Homo sapiens Far upstream element-binding protein 3 (FUBP3) [Q96I24] (entries 1 to 236 of 944)

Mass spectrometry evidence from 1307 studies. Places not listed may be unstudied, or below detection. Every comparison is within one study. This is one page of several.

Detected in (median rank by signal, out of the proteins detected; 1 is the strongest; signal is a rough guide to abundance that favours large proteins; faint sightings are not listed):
- head and neck squamous cell carcinoma tumor  rank 120 of 9200 (1 study)
- choroid plexus organoids  rank 190 of 6300 (1 study)
- D283 Med cells  rank 360 of 9600 (1 study)
- SEM cells  rank 360 of 8100 (1 study)
- 1321N1 cells  rank 480 of 11000 (1 study)
- naive pluripotent stem cells  rank 300 of 4300 (1 study)
- giant cell tumor of bone cells  rank 390 of 7000 (1 study)
- HSC-6 cells  rank 270 of 3200 (1 study)
- 1411H cells  rank 220 of 2100 (1 study)
- HK-2 cells (Homo sapiens with Severe acute respiratory syndrome coronavirus 2)  rank 320 of 4300 (1 study)
- IMR-90 cells  rank 430 of 7500 (1 study)
- hESC-derived organoids  rank 430 of 7200 (1 study)
- stem cell-derived islets  rank 350 of 4700 (1 study)
- SCC-25 cells  rank 310 of 3300 (1 study)
- OV231 cells  rank 480 of 7200 (1 study)
- cervical squamous cell carcinoma cells  rank 460 of 6300 (1 study)
- SK-N-SH cells (Homo sapiens with Severe acute respiratory syndrome coronavirus 2)  rank 400 of 4600 (1 study)
- PNT1A cells  rank 440 of 5300 (1 study)
- SW480 and SW620 cells  rank 370 of 3700 (1 study)
- AC16 cells (Homo sapiens with Severe acute respiratory syndrome coronavirus 2)  rank 410 of 4400 (1 study)
- 293T cells (Homo sapiens with Severe acute respiratory syndrome coronavirus 2)  rank 540 of 7600 (1 study)
- RH36 cells  rank 400 of 4300 (1 study)
- N/TERT-1 keratinocytes  rank 520 of 6900 (1 study)
- QBI-293 cells  rank 520 of 7000 (1 study)
- pericytes (Homo sapiens with Severe acute respiratory syndrome coronavirus 2)  rank 510 of 6500 (1 study)
- NLF cells  rank 380 of 3600 (1 study)
- RKO cells  rank 460 of 5200 (9 studies, middle half 420 to 530)
- osteosarcoma cells  rank 540 of 7100 (1 study)
- iPSC-derived neural cells  rank 590 of 8300 (1 study)
- MD55A3 cells  rank 570 of 7700 (1 study)
- OVCAR-3 cells  rank 560 of 7300 (3 studies, 420 to 1000)
- VL-17A cells  rank 520 of 6100 (1 study)
- SW620 cells  rank 540 of 6500 (5 studies, 360 to 850)
- SNU-C5 cells (Homo sapiens with Escherichia coli)  rank 640 of 9100 (1 study)
- NCI-H23 cells  rank 500 of 5400 (2 studies, 160 to 830)
- fibroblasts (Homo sapiens with Murine respirovirus)  rank 580 of 7300 (1 study)
- Huh7 cells (Homo sapiens with Severe acute respiratory syndrome coronavirus 2)  rank 520 of 5900 (2 studies, 470 to 570)
- ABC-1 cells  rank 390 of 3300 (1 study)
- EBC-1 cells  rank 480 of 5000 (2 studies, 190 to 770)
- SW1463 cells  rank 640 of 8600 (1 study)
- urothelial cells (Homo sapiens with BK polyomavirus)  rank 600 of 7500 (1 study)
- BeWo b30 cells  rank 450 of 4000 (1 study)
- ovarian clear cell carcinoma cells  rank 550 of 6100 (1 study)
- ACH-3P cells  rank 360 of 2600 (1 study)
- SNU-C5 cells  rank 640 of 8000 (1 study)
- pericytes (Homo sapiens with Human immunodeficiency virus 1 with Severe acute respiratory syndrome coronavirus 2)  rank 580 of 6500 (1 study)
- MUTZ-3 cells  rank 470 of 4200 (1 study)
- hematopoietic stem cells  rank 430 of 3500 (1 study)
- Hs 578T cells  rank 550 of 5600 (2 studies, 360 to 740)
- NBL-S cells  rank 460 of 3900 (1 study)
- LGG275 astrocytoma cells  rank 540 of 5300 (1 study)
- urothelial cells  rank 650 of 7500 (1 study)
- Huh7 cells (Homo sapiens with MERS coronavirus)  rank 620 of 6900 (1 study)
- endothelial colony forming cells  rank 690 of 8300 (1 study)
- fibroblasts (Homo sapiens with Human betaherpesvirus 5)  rank 630 of 6900 (1 study)
- PEO1 cells  rank 600 of 6300 (1 study)
- SW480 cells  rank 630 of 6700 (8 studies, middle half 580 to 780)
- Ewing sarcoma xenograft tumors (Homo sapiens with Mus musculus)  rank 570 of 5600 (1 study)
- hTERT RPE-1 cells  rank 650 of 7100 (3 studies, 580 to 810)
- Calu-3 cells  rank 670 of 7400 (2 studies, 660 to 680)
- SK-N-SH cells  rank 450 of 3300 (1 study)
- HCA2 fibroblasts  rank 350 of 2000 (1 study)
- Huh7 cells (Homo sapiens with SARS coronavirus)  rank 630 of 6500 (1 study)
- iPSC-derived cardiomyocyte differentiation culture  rank 530 of 4400 (1 study)
- LS180 cells  rank 840 of 11000 (1 study)
- skull bone marrow  rank 530 of 4300 (1 study)
- OECM-1 cells  rank 660 of 6700 (1 study)
- gastric cancer cell lines  rank 700 of 7500 (1 study)
- NT2 cells  rank 630 of 6100 (2 studies, 420 to 840)
- SK-N-SH cells (Homo sapiens with West Nile virus)  rank 460 of 3200 (1 study)
- NCI-H929 cells  rank 750 of 8500 (1 study)
- H9 embryonic stem cells  rank 550 of 4600 (1 study)
- LM3 cells  rank 590 of 5300 (1 study)
- KM12SM cells  rank 670 of 6700 (1 study)
- embryonic stem cells  rank 690 of 7100 (6 studies, 340 to 1100)
- SK-N-SH cells (Homo sapiens with Japanese encephalitis virus)  rank 470 of 3200 (1 study)
- Flp-In T-REx 293 cells  rank 750 of 8300 (1 study)
- HUVEC-CS cells  rank 640 of 5900 (1 study)
- ERα-CALUX cells  rank 570 of 4700 (1 study)
- TIG-3 cells  rank 680 of 6700 (1 study)
- U1 cells (Homo sapiens with Human immunodeficiency virus 1)  rank 680 of 6400 (1 study)
- urothelial tumor cells  rank 520 of 3700 (1 study)
- SU-DIPGXIII cells  rank 440 of 2600 (1 study)
- BT40 cells  rank 580 of 4600 (1 study)
- iPSC-derived astrocytes (Homo sapiens with JC polyomavirus)  rank 750 of 7600 (1 study)
- SK-OV-3 cells  rank 540 of 3900 (5 studies, 320 to 1400)
- KM12C cells  rank 720 of 6800 (1 study)
- 293T cells  rank 640 of 5400 (2 studies, 540 to 740)
- pancreatic neuroendocrine neoplasm  rank 730 of 7000 (1 study)
- U-87 MG cells  rank 750 of 7400 (3 studies, 680 to 1000)
- C-28/I2 cells  rank 540 of 3800 (1 study)
- U251 cells  rank 650 of 5400 (3 studies, 600 to 820)
- SU.86.86 cells  rank 790 of 7900 (1 study)
- HT-1080 cells  rank 630 of 5000 (5 studies, 310 to 1200)
- SH-SY5Y cells  rank 750 of 7100 (15 studies, middle half 560 to 960)
- skin tumor  rank 720 of 6500 (1 study)
- A1847 cells  rank 590 of 4400 (1 study)
- Flp-In 293 cells  rank 780 of 7700 (1 study)
- OVCAR-8 cells  rank 700 of 6000 (3 studies, 570 to 1400)
- urothelial tumoroids  rank 560 of 3800 (1 study)
- Huh7 cells  rank 740 of 6900 (13 studies, middle half 600 to 890)
- pancreatic cancer cells  rank 720 of 6300 (3 studies, 220 to 980)
- HBEC3-KT cells  rank 620 of 4600 (1 study)
- LNCaP-abl cells  rank 400 of 1900 (1 study)
- NT2-D1 cells  rank 640 of 4800 (1 study)
- A-498 cells  rank 670 of 5300 (2 studies, 660 to 680)
- Hep3B2.1-7 cells  rank 750 of 6600 (1 study)
- RD cells (Homo sapiens with Enterovirus A71)  rank 470 of 2600 (1 study)
- tumor  rank 730 of 6200 (1 study)
- HCC827 cells  rank 620 of 4500 (2 studies, 620 to 630)
- KYSE-270 cells  rank 850 of 8300 (1 study)
- TEX cells  rank 770 of 6800 (1 study)
- 22Rv1 cells  rank 660 of 5100 (9 studies, middle half 470 to 930)
- GSC456 glioblastoma stem cells  rank 780 of 7000 (1 study)
- A431/CCKBR cells  rank 560 of 3500 (1 study)
- HEK293 cells  rank 690 of 5400 (53 studies, middle half 560 to 1100)
- exocrine pancreas parenchyma  rank 720 of 5900 (1 study)
- osteoblasts  rank 790 of 7100 (1 study)
- fibroblasts  rank 720 of 5700 (6 studies, 580 to 1200)
- lentoid bodies  rank 880 of 8700 (1 study)
- LS1034 cells  rank 840 of 7900 (1 study)
- A375 cells  rank 720 of 5800 (13 studies, middle half 620 to 750)
- OCI-Ly1 cells  rank 840 of 7900 (1 study)
- T-REx-293 cells  rank 800 of 7100 (2 studies, 500 to 1100)
- cancer cell lines  rank 790 of 6900 (2 studies, 640 to 950)
- brainstem organoids  rank 520 of 3000 (1 study)
- transplanted colon organoids  rank 660 of 4700 (1 study)
- EA.hy926 cells  rank 850 of 7900 (2 studies)
- bone marrow mesenchymal stem cells  rank 710 of 5500 (2 studies, 540 to 890)
- induced hepatocytes  rank 740 of 5900 (1 study)
- MRC-5 cells (Homo sapiens with Simian adenovirus Y25 with Severe acute respiratory syndrome coronavirus 2)  rank 740 of 5900 (1 study)
- embryoid bodies  rank 820 of 7200 (1 study)
- proximal tubular epithelial cells  rank 770 of 6400 (1 study)
- renal proximal tubular epithelial cells  rank 840 of 7500 (1 study)
- BJ-5ta cells  rank 780 of 6400 (1 study)
- HEK293T cells (Homo sapiens with Severe acute respiratory syndrome coronavirus 2)  rank 700 of 5200 (1 study)
- HK-2 cells  rank 660 of 4600 (2 studies, 520 to 810)
- MCF7 and T47D cells  rank 840 of 7400 (1 study)
- iPSC-derived myoblasts  rank 740 of 5700 (1 study)
- prostate tumor orthograft (Homo sapiens with Mus musculus)  rank 540 of 3000 (1 study)
- DAOY cells  rank 760 of 5900 (2 studies, 330 to 1200)
- SaOS-2 cells  rank 730 of 5400 (2 studies, 330 to 1100)
- EGI-1 cells  rank 750 of 5800 (1 study)
- MIA PaCa-2 cells  rank 710 of 5100 (13 studies, middle half 550 to 860)
- UPMD2 cells  rank 560 of 3200 (1 study)
- HEK293A cells  rank 660 of 4400 (1 study)
- A549 cells (Homo sapiens with Simian adenovirus Y25 with Severe acute respiratory syndrome coronavirus 2)  rank 800 of 6400 (1 study)
- NCH82 cells  rank 510 of 2600 (1 study)
- kidney tubular epithelial cells  rank 960 of 9200 (1 study)
- Caco-2 cells (Homo sapiens with Severe acute respiratory syndrome coronavirus 2)  rank 720 of 5100 (4 studies, 550 to 990)
- Panc 10.05 cells  rank 750 of 5500 (1 study)
- NCM460 cells  rank 370 of 1300 (1 study)
- SNU-423 cells  rank 820 of 6600 (1 study)
- SUIT-2.028 cells  rank 420 of 1700 (1 study)
- VCaP cells  rank 810 of 6300 (2 studies, 690 to 920)
- SK-N-BE(2) cells  rank 820 of 6600 (2 studies, 820 to 830)
- renal proximal tubular epithelial cells (Homo sapiens with BK polyomavirus)  rank 890 of 7500 (1 study)
- OPM-2 cells  rank 920 of 8100 (1 study)
- VM-Cub-1 cells  rank 500 of 2400 (1 study)
- HSMM-C3 cells  rank 660 of 4100 (1 study)
- 92-1 cells  rank 560 of 2900 (1 study)
- HCCLM3 cells  rank 790 of 5800 (1 study)
- RPMI-8226 cells  rank 720 of 4900 (3 studies, 600 to 740)
- RD cells  rank 910 of 7700 (2 studies, 610 to 1200)
- pericytes  rank 840 of 6500 (1 study)
- HEK293T cells  rank 740 of 5100 (48 studies, middle half 520 to 910)
- mesangial cells  rank 860 of 6800 (1 study)
- low-grade serous ovarian carcinoma cell lines  rank 770 of 5500 (1 study)
- ventricular zone  rank 530 of 2600 (1 study)
- A549 cells  rank 830 of 6300 (27 studies, middle half 760 to 1200)
- neural stem cell spheroids  rank 540 of 2600 (1 study)
- iPSC-derived podocytes  rank 610 of 3400 (1 study)
- MM6 cells  rank 810 of 5900 (1 study)
- NCI-H1650 cells  rank 620 of 3300 (1 study)
- LX-2 cells  rank 910 of 7300 (2 studies, 300 to 1500)
- brain organoids (Homo sapiens with Oropouche virus)  rank 770 of 5200 (1 study)
- MOLT-4 cells  rank 800 of 5600 (2 studies, 440 to 1200)
- SKOV3-IP1 cells  rank 850 of 6300 (1 study)
- iPSC-derived neuronal cells  rank 940 of 7600 (1 study)
- HFFF-TERT fibroblasts (Homo sapiens with Human betaherpesvirus 5)  rank 900 of 7000 (2 studies, 700 to 1100)
- HL-60 cells  rank 790 of 5400 (5 studies, 500 to 2100)
- induced pluripotent stem cells  rank 900 of 7000 (20 studies, middle half 660 to 1000)
- MelJuSo cells  rank 770 of 5000 (2 studies, 620 to 910)
- OV81.2 cells  rank 920 of 7200 (1 study)
- 1BR3-hTERT cells  rank 930 of 7400 (1 study)
- HLE-B3 cells  rank 740 of 4600 (1 study)
- iPSC-derived cardiac cells  rank 900 of 6800 (1 study)
- pancreatic β-like cell spheroids  rank 530 of 2400 (1 study)
- UPMM3 cells  rank 620 of 3200 (1 study)
- H460 cells  rank 750 of 4800 (2 studies, 720 to 790)
- WPMY-1 cells  rank 600 of 3100 (1 study)
- KARPAS-45 cells  rank 630 of 3400 (1 study)
- RC-K8 cells  rank 970 of 7800 (1 study)
- colon goblet cells  rank 900 of 6800 (1 study)
- imBMEP-A cells  rank 650 of 3500 (1 study)
- MAST109 cells  rank 1000 of 8700 (1 study)
- BE(2)-C cells  rank 810 of 5400 (2 studies, 720 to 900)
- Patu-T cells  rank 580 of 2800 (1 study)
- PSN1 cells  rank 1000 of 8900 (1 study)
- luminal progenitor cells  rank 850 of 5800 (1 study)
- brain microvascular endothelial cells  rank 780 of 4900 (5 studies, 580 to 860)
- neuroblastoma cells  rank 580 of 2700 (2 studies, 380 to 780)
- HCT-15 cells  rank 860 of 5900 (2 studies, 150 to 1600)
- HaCaT cells  rank 640 of 3200 (8 studies, middle half 600 to 1000)
- UT-7 cells  rank 860 of 5900 (1 study)
- LS174T cells  rank 770 of 4700 (2 studies, 710 to 840)
- Mono-Mac-6 cells  rank 870 of 6000 (1 study)
- HAP1 cells  rank 950 of 7000 (12 studies, middle half 870 to 1200)
- HFF-1 cells (Homo sapiens with Human betaherpesvirus 5)  rank 810 of 5100 (1 study)
- PL45 cells  rank 570 of 2500 (1 study)
- bladder cancer cell lines  rank 800 of 4900 (1 study)
- A2780 cells  rank 890 of 6100 (4 studies, 430 to 1000)
- H1299 cells  rank 980 of 7300 (3 studies, 960 to 1300)
- BT-549 cells  rank 880 of 5900 (4 studies, 320 to 1400)
- MDA-MB-468 cells  rank 860 of 5600 (5 studies, 770 to 2600)
- HaCaT cells (Homo sapiens with Human alphaherpesvirus 1)  rank 880 of 5800 (1 study)
- hCMEC/D3 cells  rank 860 of 5500 (2 studies, 630 to 1100)
- prostate cancer cells  rank 780 of 4500 (4 studies, 590 to 850)
- SW48 cells  rank 670 of 3400 (1 study)
- Caco-2 cells  rank 840 of 5200 (5 studies, 530 to 1600)
- NCI-H1568 cells  rank 980 of 7200 (1 study)
- Huh1 cells  rank 890 of 5900 (2 studies, 750 to 1000)
- SK-N-BE(2) cells (Homo sapiens with Human alphaherpesvirus 3)  rank 870 of 5600 (1 study)
- OCI-AML2 cells  rank 840 of 5200 (2 studies, 740 to 950)
- SUM159PT cells  rank 870 of 5600 (6 studies, 560 to 2300)
- NUGC cells  rank 560 of 2200 (1 study)
- MCF-7 cells  rank 780 of 4400 (34 studies, middle half 560 to 1100)
- KG-1a cells  rank 910 of 6000 (1 study)
- MEG-01 cells  rank 1000 of 7300 (2 studies, 610 to 1400)
- JJN-3 cells  rank 1100 of 8400 (1 study)
- monocyte-derived mature dendritic cells (Homo sapiens with Human alphaherpesvirus 2)  rank 740 of 3900 (1 study)
- THP-1 macrophages (Homo sapiens with Vaccinia virus)  rank 1000 of 7200 (1 study)
- HT-29 cells  rank 1000 of 7100 (6 studies, 640 to 1500)
- Mast97 cells  rank 1100 of 8700 (1 study)
- tumor pericytes  rank 900 of 5600 (1 study)
- MO3.13 cells  rank 520 of 1800 (4 studies, 380 to 1100)